# STX7 Syntaxin 7, Sus scrofa

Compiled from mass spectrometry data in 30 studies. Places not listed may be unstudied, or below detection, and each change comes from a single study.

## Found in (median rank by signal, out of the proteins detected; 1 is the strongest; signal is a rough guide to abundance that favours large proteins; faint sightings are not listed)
- lung  no. 610 of 4600 (1 study)
- pituitary gland  no. 770 of 6400 (1 study)
- skeletal muscle  no. 300 of 780 (1 study)
- pancreatic ductal organoids  no. 1200 of 8300 (1 study)
- sperm  no. 570 of 1500 (2 studies, 510 to 620)
- stomach fundus  no. 800 of 2400 (1 study)
- sperm  no. 690 of 1700 (1 study)
- fermented sausage (Sus scrofa with Lactococcus lactis)  no. 800 of 1900 (1 study)
- proximal colon  no. 1300 of 3500 (1 study)
- cerebral cortex  no. 1500 of 4600 (1 study)
- caudate nucleus  no. 1600 of 5100 (1 study)
- lung  no. 1500 of 4200 (2 studies, 1500 to 1600)
- airway leukocytes  no. 1200 of 2400 (1 study)
- pancreas  no. 1900 of 6500 (2 studies, 1800 to 2000)
- stomach pylorus  no. 1300 of 3000 (1 study)
- ileum  no. 1400 of 3300 (1 study)
- granulosa cells  no. 1600 of 4300 (1 study)
- left atrium  no. 1700 of 5200 (1 study)
- longissimus dorsi muscle  no. 1700 of 5100 (1 study)
- kidney  no. 1500 of 3300 (1 study)
- liver  no. 1900 of 5600 (1 study)
- right atrium  no. 2000 of 5200 (1 study)
- left ventricle  no. 1900 of 5000 (1 study)
- cecum  no. 1700 of 3500 (1 study)
- right ventricle  no. 2000 of 5000 (1 study)
- lung lower lobe  no. 1700 of 3200 (1 study)
- peripheral blood mononuclear cells  no. 1600 of 2800 (1 study)
- endometrium  no. 2200 of 5100 (1 study)
- anterior pituitary cells  no. 2500 of 6400 (1 study)
- lung upper lobe  no. 1700 of 2900 (1 study)
- heart left ventricle  no. 2100 of 3500 (1 study)
- jejunum  no. 2200 of 3500 (1 study)
- duodenum  no. 2300 of 3500 (1 study)

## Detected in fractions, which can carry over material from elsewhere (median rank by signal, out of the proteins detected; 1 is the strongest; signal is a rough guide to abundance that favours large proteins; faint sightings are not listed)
- gastric parietal cells, tubulovesicles  no. 57 of 2400 (1 study)
- gastric parietal cells, stimulation-associated vesicles  no. 260 of 2400 (1 study)
- seminal plasma, extracellular vesicles  no. 240 of 1500 (4 studies, 180 to 280)

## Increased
- backfat of Ningxiang barrow pigs | 240 days vs 60 days of age | 1.4x (n=3)
- backfat of Ningxiang barrow pigs | 360 days vs 60 days of age | 1.3x (n=3)